# Equus caballus SLC3A2 Solute carrier family 3 member 2

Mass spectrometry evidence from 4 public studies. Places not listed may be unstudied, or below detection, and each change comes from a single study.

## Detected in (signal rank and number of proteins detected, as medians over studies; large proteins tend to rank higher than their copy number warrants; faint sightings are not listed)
  myofibroblasts: rank 450 of 3200 (1 study)
  articular cartilage: rank 1500 of 3000 (1 study)
  deep digital flexor tendon: rank 2000 of 3900 (1 study)
  superficial digital flexor tendon: rank 2200 of 4600 (1 study)
  common digital extensor tendon: rank 2100 of 3800 (1 study)

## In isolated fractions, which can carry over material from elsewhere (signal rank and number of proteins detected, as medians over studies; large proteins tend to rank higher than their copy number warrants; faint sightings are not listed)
  blood plasma, depleted of abundant proteins: rank 180 of 930 (1 study)